Title: Proteome of human T cells from healthy donors before gene-editing procedures (rows 1–374 of 3741)

T cells were obtained from healthy donors and grown in culture for use in ex vivo gene editing. This list is the untreated starting point, collected at time zero, before any electroporation, Cas9 delivery or viral transduction.

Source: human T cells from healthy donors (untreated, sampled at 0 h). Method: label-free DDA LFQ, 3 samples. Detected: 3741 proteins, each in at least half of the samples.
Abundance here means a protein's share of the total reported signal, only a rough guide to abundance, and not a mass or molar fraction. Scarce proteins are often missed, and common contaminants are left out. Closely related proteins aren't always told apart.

- Actin, cytoplasmic 1 (ACTB); 6.5%
- Histone H2B type 2-E (H2BC21/H2BC3/H2BC17/…); 5%
- Histone H4 (H4C1); 1.9%
- Histone H2AX (H2AX/H2AC1); 1.7%
- Vimentin (VIM); 1.6%
- Heat shock protein HSP 90-beta (HSP90AB1); 1.4%
- Histone H1.2 (H1-2); 1.3%
- Alpha-enolase (ENO1); 1.2%
- Nucleolin (NCL); 1.1%
- Elongation factor 1-alpha 1 (EEF1A1/EEF1A1P5); 0.97%
- Heat shock cognate 71 kDa protein (HSPA8); 0.94%
- Myosin-9 (MYH9); 0.93%
- Heterogeneous nuclear ribonucleoproteins A2/B1 (HNRNPA2B1); 0.92%
- Histone H3.2 (H3C15); 0.86%
- Nucleophosmin (NPM1); 0.84%
- Thymosin beta-4 (TMSB4X); 0.83%
- Triosephosphate isomerase (TPI1); 0.79%
- Glyceraldehyde-3-phosphate dehydrogenase (GAPDH); 0.78%
- Tubulin alpha-1B chain (TUBA1B); 0.72%
- Elongation factor 2 (EEF2); 0.69%
- 60 kDa heat shock protein, mitochondrial (HSPD1); 0.68%
- Filamin-A (FLNA); 0.64%
- Fructose-bisphosphate aldolase A (ALDOA); 0.61%
- Pyruvate kinase PKM (PKM); 0.57%
- L-lactate dehydrogenase A chain (LDHA); 0.53%
- Plastin-2 (LCP1); 0.52%
- Peptidyl-prolyl cis-trans isomerase A (PPIA); 0.49%
- Coronin-1A (CORO1A); 0.49%
- Annexin A6 (ANXA6); 0.46%
- Histone H2A type 1-C (H2AC6/H2AC25/H2AC4); 0.46%
- Moesin (MSN); 0.45%
- Heat shock protein HSP 90-alpha (HSP90AA1); 0.42%
- 14-3-3 protein zeta/delta (YWHAZ); 0.42%
- Heterogeneous nuclear ribonucleoprotein A1 (HNRNPA1/HNRNPA1L2); 0.41%
- Ubiquitin-ribosomal protein eS31 fusion protein (RPS27A/UBC); 0.39%
- Phosphoglycerate kinase 1 (PGK1); 0.38%
- Tropomyosin 3 (TPM3); 0.38%
- Heterogeneous nuclear ribonucleoprotein K (HNRNPK); 0.38%
- Profilin-1 (PFN1); 0.37%
- Plectin (PLEC); 0.36%
- Prothymosin alpha (PTMA); 0.36%
- 14-3-3 protein epsilon (YWHAE); 0.35%
- SERPINE1 mRNA-binding protein 1 (SERBP1); 0.35%
- Lamin-B1 (LMNB1); 0.35%
- Peroxiredoxin-1 (PRDX1); 0.35%
- Tubulin beta-4B chain (TUBB4B); 0.33%
- Calnexin (CANX); 0.32%
- Heterogeneous nuclear ribonucleoprotein C (HNRNPC); 0.31%
- Nicotinamide phosphoribosyltransferase (NAMPT); 0.31%
- ATP synthase F(1) complex subunit beta, mitochondrial (ATP5F1B); 0.3%
- Calreticulin (CALR); 0.29%
- L-lactate dehydrogenase B chain (LDHB); 0.29%
- Cofilin-1 (CFL1); 0.29%
- Actin, alpha cardiac muscle 1 (ACTC1/ACTA1); 0.29%
- Calmodulin-3 (CALM3/CALM2/CALM1); 0.29%
- Endoplasmic reticulum chaperone BiP (HSPA5); 0.28%
- Phosphoglycerate mutase 1 (PGAM1); 0.28%
- Stress-70 protein, mitochondrial (HSPA9); 0.27%
- Thyroid hormone receptor-associated protein 3 (THRAP3); 0.26%
- Transitional endoplasmic reticulum ATPase (VCP); 0.25%
- Heterogeneous nuclear ribonucleoprotein M (HNRNPM); 0.24%
- Heterogeneous nuclear ribonucleoprotein U (HNRNPU); 0.24%
- Prohibitin 1 (PHB1); 0.24%
- ATP synthase F(1) complex subunit alpha, mitochondrial (ATP5F1A); 0.23%
- Prelamin-A/C (LMNA); 0.23%
- Protein disulfide-isomerase (P4HB); 0.22%
- Heterogeneous nuclear ribonucleoprotein Q (SYNCRIP); 0.22%
- Annexin A1 (ANXA1); 0.22%
- Protein disulfide-isomerase A3 (PDIA3); 0.21%
- Signal recognition particle subunit SRP72 (SRP72); 0.21%
- 14-3-3 protein beta/alpha (YWHAB); 0.21%
- Y-box-binding protein 1 (YBX1); 0.21%
- Endoplasmin (HSP90B1); 0.2%
- Alpha-actinin-4 (ACTN4); 0.2%
- X-ray repair cross-complementing protein 5 (XRCC5); 0.2%
- Small ribosomal subunit protein eS1 (RPS3A); 0.2%
- Stress-induced-phosphoprotein 1 (STIP1); 0.2%
- Tubulin beta chain (TUBB); 0.2%
- T-complex protein 1 subunit alpha (TCP1); 0.2%
- Eukaryotic translation initiation factor 5A-1 (EIF5A/EIF5AL1); 0.2%
- Small ribosomal subunit protein uS3 (RPS3); 0.2%
- Heterogeneous nuclear ribonucleoprotein D0 (HNRNPD); 0.19%
- RNA-binding motif protein, X chromosome (RBMX); 0.19%
- 10 kDa heat shock protein, mitochondrial (HSPE1); 0.19%
- ATP-dependent RNA helicase A (DHX9); 0.19%
- X-ray repair cross-complementing protein 6 (XRCC6); 0.19%
- Large ribosomal subunit protein eL6 (RPL6); 0.19%
- Large ribosomal subunit protein P2 (RPLP2); 0.18%
- Clathrin heavy chain 1 (CLTC); 0.18%
- Small ribosomal subunit protein eS19 (RPS19); 0.18%
- Beta-2-microglobulin (B2M); 0.18%
- DNA-dependent protein kinase catalytic subunit (PRKDC); 0.18%
- ADP/ATP translocase 3 (SLC25A6); 0.18%
- HLA class I histocompatibility antigen, A alpha chain (HLA-A); 0.18%
- T-complex protein 1 subunit theta (CCT8); 0.17%
- Adenylyl cyclase-associated protein 1 (CAP1); 0.17%
- Splicing factor, proline- and glutamine-rich (SFPQ); 0.17%
- Exportin-2 (CSE1L); 0.17%
- Histone H1.5 (H1-5); 0.17%
- Large ribosomal subunit protein uL3 (RPL3); 0.17%
- Large ribosomal subunit protein uL10 (RPLP0/RPLP0P6); 0.17%
- Small ribosomal subunit protein eS4, X isoform (RPS4X); 0.16%
- Heterogeneous nuclear ribonucleoprotein H (HNRNPH1); 0.16%
- Eukaryotic initiation factor 4A-I (EIF4A1); 0.16%
- T-complex protein 1 subunit beta (CCT2); 0.16%
- Heterogeneous nuclear ribonucleoprotein L (HNRNPL); 0.16%
- Large ribosomal subunit protein eL8 (RPL7A); 0.16%
- Ezrin (EZR); 0.16%
- Large ribosomal subunit protein uL30 (RPL7); 0.16%
- Annexin A2 (ANXA2/ANXA2P2); 0.15%
- Elongation factor 1-gamma (EEF1G); 0.15%
- T-complex protein 1 subunit zeta (CCT6A); 0.15%
- Receptor-type tyrosine-protein phosphatase C (PTPRC); 0.15%
- GTP-binding nuclear protein Ran (RAN); 0.15%
- Probable ATP-dependent RNA helicase DDX5 (DDX5); 0.15%
- Small ribosomal subunit protein uS5 (RPS2); 0.15%
- Nucleolar RNA helicase 2 (DDX21); 0.15%
- Poly [ADP-ribose] polymerase 1 (PARP1); 0.15%
- Myosin light chain 6 (MYL6); 0.15%
- Proliferation-associated protein 2G4 (PA2G4); 0.14%
- Tropomyosin alpha-4 chain (TPM4); 0.14%
- Histone H2B type 1-L (H2BC13/H2BC14/H2BC15/…); 0.14%
- Neuroblast differentiation-associated protein AHNAK (AHNAK); 0.14%
- Poly(rC)-binding protein 1 (PCBP1); 0.14%
- Proliferation marker protein Ki-67 (MKI67); 0.14%
- Talin-1 (TLN1); 0.14%
- High mobility group protein B1 (HMGB1/HMGB1P1); 0.14%
- Non-selective voltage-gated ion channel VDAC1 (VDAC1); 0.14%
- Large ribosomal subunit protein eL13 (RPL13); 0.14%
- 14-3-3 protein theta (YWHAQ); 0.13%
- Polypyrimidine tract-binding protein 1 (PTBP1); 0.13%
- Proliferating cell nuclear antigen (PCNA); 0.13%
- Matrin-3 (MATR3); 0.13%
- Small ribosomal subunit protein uS2 (RPSA); 0.13%
- Ras GTPase-activating-like protein IQGAP1 (IQGAP1); 0.13%
- Leucine-rich PPR motif-containing protein, mitochondrial (LRPPRC); 0.13%
- Interleukin enhancer-binding factor 3 (ILF3); 0.13%
- Transgelin-2 (TAGLN2); 0.13%
- Small ribosomal subunit protein uS13 (RPS18); 0.13%
- Rho GDP-dissociation inhibitor 2 (ARHGDIB); 0.13%
- Large ribosomal subunit protein uL4 (RPL4); 0.13%
- Protein S100-A11 (S100A11); 0.13%
- Malate dehydrogenase, mitochondrial (MDH2); 0.13%
- Histone H2A.V (H2AZ2/H2AZ1); 0.13%
- T-complex protein 1 subunit epsilon (CCT5); 0.12%
- Polyadenylate-binding protein 1 (PABPC1/PABPC3); 0.12%
- Non-POU domain-containing octamer-binding protein (NONO); 0.12%
- T-complex protein 1 subunit gamma (CCT3); 0.12%
- Protein SET (SET); 0.12%
- DNA mismatch repair protein Msh6 (MSH6); 0.12%
- Serine/arginine-rich splicing factor 1 (SRSF1); 0.12%
- Elongation factor 1-delta (EEF1D); 0.12%
- Small ribosomal subunit protein RACK1 (RACK1); 0.12%
- Spectrin alpha chain, non-erythrocytic 1 (SPTAN1); 0.12%
- Importin subunit beta-1 (KPNB1); 0.12%
- 14-3-3 protein gamma (YWHAG); 0.11%
- Large ribosomal subunit protein eL15 (RPL15); 0.11%
- Nesprin-1 (SYNE1); 0.11%
- Ras-related protein Rap-1b (RAP1B/RAP1BL); 0.11%
- Prohibitin-2 (PHB2); 0.11%
- Glucose-6-phosphate isomerase (GPI); 0.11%
- Large ribosomal subunit protein uL2 (RPL8); 0.11%
- Sodium/potassium-transporting ATPase subunit alpha-1 (ATP1A1); 0.11%
- Protein S100-A4 (S100A4); 0.11%
- Thioredoxin (TXN); 0.11%
- T-complex protein 1 subunit delta (CCT4); 0.11%
- Staphylococcal nuclease domain-containing protein 1 (SND1); 0.11%
- Amino acid transporter heavy chain SLC3A2 (SLC3A2); 0.11%
- Far upstream element-binding protein 2 (KHSRP); 0.11%
- Small ribosomal subunit protein eS7 (RPS7); 0.1%
- Large ribosomal subunit protein uL18 (RPL5); 0.1%
- Small ribosomal subunit protein uS4 (RPS9); 0.1%
- Elongation factor Tu, mitochondrial (TUFM); 0.1%
- Eukaryotic translation initiation factor 3 subunit A (EIF3A); 0.1%
- HLA class I histocompatibility antigen, C alpha chain (HLA-C); 0.1%
- Small ribosomal subunit protein uS7 (RPS5); 0.1%
- Rab GDP dissociation inhibitor beta (GDI2); 0.099%
- Fatty acid synthase (FASN); 0.098%
- Ubiquitin-like modifier-activating enzyme 1 (UBA1); 0.098%
- MICOS complex subunit MIC60 (IMMT); 0.097%
- Small ribosomal subunit protein uS10 (RPS20); 0.097%
- Hexokinase-1 (HK1); 0.097%
- Pre-mRNA-processing-splicing factor 8 (PRPF8); 0.097%
- Nuclear mitotic apparatus protein 1 (NUMA1); 0.097%
- Inosine-5'-monophosphate dehydrogenase 2 (IMPDH2); 0.096%
- Large ribosomal subunit protein uL22 (RPL17); 0.096%
- Histone-binding protein RBBP4 (RBBP4); 0.094%
- Transaldolase (TALDO1); 0.093%
- Proteasome activator complex subunit 1 (PSME1); 0.093%
- Bifunctional glutamate/proline--tRNA ligase (EPRS1); 0.093%
- Heterogeneous nuclear ribonucleoprotein A3 (HNRNPA3); 0.092%
- Histone H3-7 (H3-7); 0.092%
- Peroxiredoxin-2 (PRDX2); 0.092%
- Galectin-1 (LGALS1); 0.091%
- Small ribosomal subunit protein uS17 (RPS11); 0.09%
- Lymphocyte-specific protein 1 (LSP1); 0.09%
- Spectrin beta chain, non-erythrocytic 1 (SPTBN1); 0.09%
- Transketolase (TKT); 0.09%
- U5 small nuclear ribonucleoprotein 200 kDa helicase (SNRNP200); 0.089%
- Tryptophan--tRNA ligase, cytoplasmic (WARS1); 0.088%
- Lamin-B2 (LMNB2); 0.087%
- DNA topoisomerase 2-alpha (TOP2A); 0.087%
- Large ribosomal subunit protein eL18 (RPL18); 0.087%
- Small ribosomal subunit protein uS15 (RPS13); 0.087%
- Granzyme B (GZMB); 0.087%
- Large ribosomal subunit protein uL24 (RPL26); 0.087%
- Serine/arginine-rich splicing factor 2 (SRSF2); 0.086%
- Large ribosomal subunit protein uL5 (RPL11); 0.086%
- Nucleolar and coiled-body phosphoprotein 1 (NOLC1); 0.085%
- Nucleoside diphosphate kinase B (NME2/NME2P1); 0.085%
- Dolichyl-diphosphooligosaccharide--protein glycosyltransferase subunit 1 (RPN1); 0.085%
- DNA topoisomerase 1 (TOP1); 0.085%
- FACT complex subunit SPT16 (SUPT16H); 0.085%
- Large ribosomal subunit protein eL31 (RPL31); 0.084%
- Small ribosomal subunit protein eS8 (RPS8); 0.083%
- HLA class I histocompatibility antigen, B alpha chain (HLA-B); 0.083%
- Actin-related protein 3 (ACTR3); 0.083%
- Ras-related C3 botulinum toxin substrate 2 (RAC2); 0.083%
- Heat shock 70 kDa protein 1B (HSPA1B/HSPA1A); 0.082%
- Large ribosomal subunit protein uL23 (RPL23A); 0.082%
- Unconventional myosin-Ig (MYO1G); 0.081%
- Cell division control protein 42 homolog (CDC42); 0.08%
- Elongation factor 1-beta (EEF1B2); 0.08%
- Spliceosome RNA helicase DDX39B (DDX39B); 0.08%
- Cytoplasmic dynein 1 heavy chain 1 (DYNC1H1); 0.079%
- Small ribosomal subunit protein eS28 (RPS28); 0.079%
- rRNA 2'-O-methyltransferase fibrillarin (FBL); 0.079%
- Small ribosomal subunit protein eS6 (RPS6); 0.079%
- Small ribosomal subunit protein eS10 (RPS10); 0.078%
- Heat shock protein 105 kDa (HSPH1); 0.078%
- Importin-4 (IPO4); 0.078%
- Annexin A5 (ANXA5); 0.078%
- Heterogeneous nuclear ribonucleoprotein A/B (HNRNPAB); 0.078%
- WD repeat-containing protein 1 (WDR1); 0.078%
- Large ribosomal subunit protein eL33 (RPL35A); 0.077%
- Large ribosomal subunit protein uL1 (RPL10A); 0.077%
- Aspartate--tRNA ligase, cytoplasmic (DARS1); 0.076%
- Bifunctional phosphoribosylaminoimidazole carboxylase/phosphoribosylaminoimidazole succinocarboxamide synthetase (PAICS); 0.076%
- Protein S100-A6 (S100A6); 0.076%
- Actin-related protein 2/3 complex subunit 1B (ARPC1B); 0.076%
- Serine/arginine-rich splicing factor 5 (SRSF5); 0.076%
- High mobility group protein B2 (HMGB2); 0.076%
- Coactosin-like protein (COTL1); 0.076%
- Splicing factor 3B subunit 1 (SF3B1); 0.075%
- Large ribosomal subunit protein uL11 (RPL12); 0.074%
- Heterogeneous nuclear ribonucleoprotein U-like protein 2 (HNRNPUL2); 0.074%
- Non-selective voltage-gated ion channel VDAC2 (VDAC2); 0.074%
- T-complex protein 1 subunit eta (CCT7); 0.074%
- Stathmin (STMN1); 0.073%
- Small ribosomal subunit protein eS25 (RPS25); 0.073%
- Proteasome activator complex subunit 2 (PSME2); 0.073%
- Extended synaptotagmin-1 (ESYT1); 0.072%
- DNA repair nuclease/redox regulator APEX1 (APEX1); 0.072%
- RNA-binding protein FUS (FUS); 0.072%
- Non-histone chromosomal protein HMG-14 (HMGN1); 0.072%
- Far upstream element-binding protein 1 (FUBP1); 0.071%
- Guanine nucleotide-binding protein G(I)/G(S)/G(T) subunit beta-1 (GNB1); 0.071%
- DNA replication licensing factor MCM6 (MCM6); 0.07%
- Pre-mRNA-processing factor 19 (PRPF19); 0.07%
- Major vault protein (MVP); 0.069%
- ATP-dependent RNA helicase DDX3X (DDX3X); 0.069%
- Large ribosomal subunit protein uL14 (RPL23); 0.069%
- Protein disulfide-isomerase A4 (PDIA4); 0.069%
- DNA replication licensing factor MCM3 (MCM3); 0.068%
- Small ribosomal subunit protein uS12 (RPS23); 0.068%
- Heterogeneous nuclear ribonucleoprotein F (HNRNPF); 0.067%
- Heterogeneous nuclear ribonucleoprotein R (HNRNPR); 0.067%
- Tyrosine--tRNA ligase, cytoplasmic (YARS1); 0.066%
- F-actin-capping protein subunit beta (CAPZB); 0.066%
- Adenylate kinase 2, mitochondrial (AK2); 0.066%
- Glycine--tRNA ligase (GARS1); 0.066%
- Core histone macro-H2A.1 (MACROH2A1); 0.066%
- F-actin-capping protein subunit alpha-1 (CAPZA1); 0.066%
- Serine/arginine-rich splicing factor 3 (SRSF3); 0.065%
- Tyrosine-protein phosphatase non-receptor type 6 (PTPN6); 0.065%
- ATP synthase peripheral stalk subunit d, mitochondrial (ATP5PD); 0.065%
- Large ribosomal subunit protein P1 (RPLP1); 0.065%
- Peptidyl-prolyl cis-trans isomerase B (PPIB); 0.065%
- Superoxide dismutase [Cu-Zn] (SOD1); 0.065%
- Chromobox protein homolog 3 (CBX3); 0.065%
- Serine hydroxymethyltransferase, mitochondrial (SHMT2); 0.065%
- Probable ATP-dependent RNA helicase DDX17 (DDX17); 0.065%
- Transferrin receptor protein 1 (TFRC); 0.065%
- Nucleoprotein TPR (TPR); 0.064%
- Nucleolar protein 56 (NOP56); 0.063%
- Eukaryotic translation initiation factor 4 gamma 1 (EIF4G1); 0.063%
- Small ribosomal subunit protein eS26 (RPS26/RPS26P11); 0.063%
- Small ribosomal subunit protein uS9 (RPS16); 0.063%
- Sideroflexin-1 (SFXN1); 0.063%
- Eukaryotic translation initiation factor 5B (EIF5B); 0.063%
- Small ribosomal subunit protein eS17 (RPS17); 0.062%
- Ras GTPase-activating protein-binding protein 1 (G3BP1); 0.062%
- 26S proteasome non-ATPase regulatory subunit 2 (PSMD2); 0.062%
- U1 small nuclear ribonucleoprotein 70 kDa (SNRNP70); 0.062%
- Inorganic pyrophosphatase (PPA1); 0.062%
- Transcription intermediary factor 1-beta (TRIM28); 0.061%
- Guanine nucleotide-binding protein G(i) subunit alpha-2 (GNAI2); 0.061%
- Large ribosomal subunit protein eL22 (RPL22); 0.061%
- Nucleolar protein 58 (NOP58); 0.061%
- Annexin A11 (ANXA11); 0.061%
- Complement component 1 Q subcomponent-binding protein, mitochondrial (C1QBP); 0.061%
- Chloride intracellular channel protein 1 (CLIC1); 0.06%
- Calcyclin-binding protein (CACYBP); 0.06%
- Phosphatidylethanolamine-binding protein 1 (PEBP1); 0.059%
- Large ribosomal subunit protein eL19 (RPL19); 0.059%
- Malate dehydrogenase, cytoplasmic (MDH1); 0.059%
- Large ribosomal subunit protein uL15 (RPL27A); 0.059%
- Hematopoietic lineage cell-specific protein (HCLS1); 0.059%
- Splicing factor 3B subunit 2 (SF3B2); 0.059%
- Eukaryotic translation initiation factor 2 subunit 2 (EIF2S2); 0.058%
- KH domain-containing, RNA-binding, signal transduction-associated protein 1 (KHDRBS1); 0.058%
- THO complex subunit 4 (ALYREF); 0.057%
- Neutral alpha-glucosidase AB (GANAB); 0.057%
- 116 kDa U5 small nuclear ribonucleoprotein component (EFTUD2); 0.057%
- Large ribosomal subunit protein eL34 (RPL34); 0.057%
- Peptidyl-prolyl cis-trans isomerase FKBP4 (FKBP4); 0.057%
- Heat shock 70 kDa protein 4 (HSPA4); 0.056%
- Leucine-rich repeat flightless-interacting protein 1 (LRRFIP1); 0.055%
- Nucleosome assembly protein 1-like 1 (NAP1L1); 0.055%
- Ras-related protein Rab-7a (RAB7A); 0.055%
- Protein disulfide-isomerase A6 (PDIA6); 0.055%
- Lamina-associated polypeptide 2, isoform alpha (TMPO); 0.055%
- Eukaryotic translation initiation factor 3 subunit L (EIF3L); 0.055%
- Myosin regulatory light chain 12A (MYL12A/MYL12B/MYL9); 0.054%
- FACT complex subunit SSRP1 (SSRP1); 0.054%
- Serine/threonine-protein phosphatase 2A 65 kDa regulatory subunit A alpha isoform (PPP2R1A); 0.054%
- Enhancer of rudimentary homolog (ERH); 0.054%
- Protein diaphanous homolog 1 (DIAPH1); 0.054%
- Acidic leucine-rich nuclear phosphoprotein 32 family member A (ANP32A); 0.054%
- Lysine--tRNA ligase (KARS1); 0.054%
- Large ribosomal subunit protein eL14 (RPL14); 0.053%
- Structural maintenance of chromosomes protein 3 (SMC3); 0.052%
- Importin-5 (IPO5); 0.052%
- Serine/arginine-rich splicing factor 6 (SRSF6); 0.052%
- Nuclear migration protein nudC (NUDC); 0.051%
- Proteasome subunit alpha type-1 (PSMA1); 0.051%
- Proteasome subunit alpha type-7 (PSMA7); 0.051%
- Eukaryotic translation initiation factor 3 subunit C (EIF3C/EIF3CL); 0.051%
- Large ribosomal subunit protein eL20 (RPL18A); 0.05%
- Actin-related protein 2/3 complex subunit 2 (ARPC2); 0.05%
- Activated RNA polymerase II transcriptional coactivator p15 (SUB1); 0.05%
- Rho GDP-dissociation inhibitor 1 (ARHGDIA); 0.05%
- Ran-specific GTPase-activating protein (RANBP1); 0.05%
- Ras-related protein Rab-11B (RAB11B/RAB11A); 0.05%
- Splicing factor 3B subunit 3 (SF3B3); 0.05%
- Serrate RNA effector molecule homolog (SRRT); 0.05%
- Single-stranded DNA-binding protein, mitochondrial (SSBP1); 0.049%
- E3 ubiquitin-protein ligase RNF213 (RNF213); 0.049%
- Fermitin family homolog 3 (FERMT3); 0.049%
- Protein ERGIC-53 (LMAN1); 0.049%
- Fatty acid-binding protein 5 (FABP5); 0.049%
- LIM and SH3 domain protein 1 (LASP1); 0.048%
- Kinectin (KTN1); 0.048%
- Thioredoxin-dependent peroxide reductase, mitochondrial (PRDX3); 0.048%
- Nascent polypeptide-associated complex subunit alpha (NACA); 0.048%
- Large ribosomal subunit protein eL28 (RPL28); 0.048%
- Fructose-bisphosphate aldolase C (ALDOC); 0.048%
- 26S proteasome regulatory subunit 7 (PSMC2); 0.047%
- Aconitate hydratase, mitochondrial (ACO2); 0.047%
- Guanylate-binding protein 2 (GBP2); 0.047%
- Small ubiquitin-related modifier 2 (SUMO2/SUMO4); 0.047%
- Small ribosomal subunit protein eS27 (RPS27); 0.047%
- Vesicle-associated membrane protein-associated protein A (VAPA); 0.047%
- Serine/arginine repetitive matrix protein 2 (SRRM2); 0.047%
- RNA-binding protein 8A (RBM8A); 0.047%
- Small ribosomal subunit protein uS11 (RPS14); 0.047%
- Signal transducer and activator of transcription 1-alpha/beta (STAT1); 0.047%
- Ras-related protein Rab-1B (RAB1B/RAB1C); 0.046%
- ATP-dependent 6-phosphofructokinase, muscle type (PFKM); 0.046%
- Eukaryotic translation initiation factor 2 subunit 3 (EIF2S3/EIF2S3B); 0.046%
- Serine/threonine-protein phosphatase PP1-alpha catalytic subunit (PPP1CA); 0.046%
- Deoxyuridine 5'-triphosphate nucleotidohydrolase, mitochondrial (DUT); 0.046%
- Deoxynucleoside triphosphate triphosphohydrolase SAMHD1 (SAMHD1); 0.046%
- Translationally-controlled tumor protein (TPT1); 0.046%

Values are each protein's share of the total measured signal, not absolute amounts. Cytoskeletal proteins (actin, vimentin, myosin-9, filamin-A), histones, chaperones and glycolytic enzymes lead the list, as expected for proliferating cultured cells. Leukocyte-specific actin regulators such as plastin-2 (LCP1) and coronin-1A are also among the most abundant proteins, consistent with haematopoietic cells.